CRAL-TRIO domain-containing protein C365.01 (SPBC365.01), Schizosaccharomyces pombe

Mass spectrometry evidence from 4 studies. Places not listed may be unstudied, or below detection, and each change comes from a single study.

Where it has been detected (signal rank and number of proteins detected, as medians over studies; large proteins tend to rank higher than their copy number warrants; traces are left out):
* cultured cells; no. 740 of 2400 (3 studies, 630 to 840)

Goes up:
* thiamine (4 h, slp1 repression) vs 0 h — fission yeast p41-nmt1:slp1 cells grown in EMM — 1.5-fold (n=4)
* thiamine (5 h, slp1 repression) vs 0 h — fission yeast p41-nmt1:slp1 cells grown in EMM — 1.8-fold (n=4)
* thiamine (6 h, slp1 repression) vs 0 h — fission yeast p41-nmt1:slp1 cells grown in EMM — 2.1-fold (n=4)
* phosphate starvation for 12 h vs phosphate-replete medium — culture medium of Schizosaccharomyces pombe cells grown in defined synthetic medium for 12 h — 7.3-fold (n=3)